## Trypanosoma cruzi Tc00.1047053511025.50 – Glucosamine-6-phosphate isomerase

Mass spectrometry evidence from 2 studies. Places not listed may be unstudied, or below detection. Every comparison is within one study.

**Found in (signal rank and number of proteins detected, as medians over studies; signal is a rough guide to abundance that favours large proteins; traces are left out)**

- cultured cells; #130 of 1900 (1 study)
- cultured cells; #170 of 1900 (1 study)
- epimastigotes; #880 of 7500 (1 study)
- amastigotes; #1200 of 4700 (1 study)